# Toxoplasma gondii TGGT1_273760 Heat shock protein HSP70

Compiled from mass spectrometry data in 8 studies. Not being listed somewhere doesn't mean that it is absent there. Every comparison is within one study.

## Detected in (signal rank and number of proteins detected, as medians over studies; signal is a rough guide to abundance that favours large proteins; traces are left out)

- cultured cells: #5 of 2600 (1 study)
- tachyzoites: #8 of 4400 (3 studies, 4 to 9)

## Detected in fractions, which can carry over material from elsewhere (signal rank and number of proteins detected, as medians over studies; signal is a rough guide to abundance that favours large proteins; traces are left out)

- tachyzoites, vesicle-depleted supernatant: #4 of 510 (1 study)
- tachyzoites, cytoskeleton: #16 of 980 (1 study)
- tachyzoites, secreted proteins: #19 of 610 (1 study)
- tachyzoites, exosomes: #23 of 320 (1 study)
- tachyzoites, ectosomes: #25 of 230 (1 study)

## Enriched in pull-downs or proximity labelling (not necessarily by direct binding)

- CGP-TurboID biotinylation vs parental strain without TurboID — streptavidin pull-downs from Toxoplasma gondii RH tachyzoites grown in human fibroblasts — 6.8× (n=3)
- FRM1-TurboID biotinylation vs parental strain without TurboID — streptavidin pull-downs from Toxoplasma gondii RH tachyzoites grown in human fibroblasts — 5.4× (n=3)
- TgTEP-TurboID vs wild type, 30 min biotin — streptavidin pull-downs of biotinylated proteins from Toxoplasma gondii RH tachyzoites — 4.5× (n=3)